**folP (Dihydropteroate synthase) in Staphylococcus aureus [A0A0H2XK99]**

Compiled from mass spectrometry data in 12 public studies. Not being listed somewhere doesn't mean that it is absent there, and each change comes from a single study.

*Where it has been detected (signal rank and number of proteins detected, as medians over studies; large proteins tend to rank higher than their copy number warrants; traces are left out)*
• cultured cells: #580 of 1300 (12 studies, middle half 460 to 650)

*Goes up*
• cefazolin (16 µg/mL) vs untreated, in Staphylococcus aureus USA300 JE2 cultures in BHI broth: 1.6× (n=3)
• growth in milk vs growth on BHI, in Staphylococcus aureus JE2 (MRSA) cultures grown on agar: 1.9× (n=5)